**Transmembrane protein 107 (Tmem107), Rattus norvegicus**

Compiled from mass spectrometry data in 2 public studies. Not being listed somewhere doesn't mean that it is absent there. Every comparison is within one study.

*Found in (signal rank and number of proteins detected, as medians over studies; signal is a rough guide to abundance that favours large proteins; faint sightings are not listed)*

INS-1E cells	#6300 of 10000 (1 study)

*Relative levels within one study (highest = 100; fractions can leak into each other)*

fractions of INS-1E cells: membranes 100, whole 28, nucleus 24

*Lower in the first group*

3D spheroid culture vs 2D monolayer culture, in primary cells from DMBA-induced mammary tumours of female Wistar rats, expanded in culture: quantified only in 2D monolayer (n=5)

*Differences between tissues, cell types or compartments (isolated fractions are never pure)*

membrane fraction vs total lysate, in Rattus norvegicus INS-1E cells: 2.8-fold higher (n=3)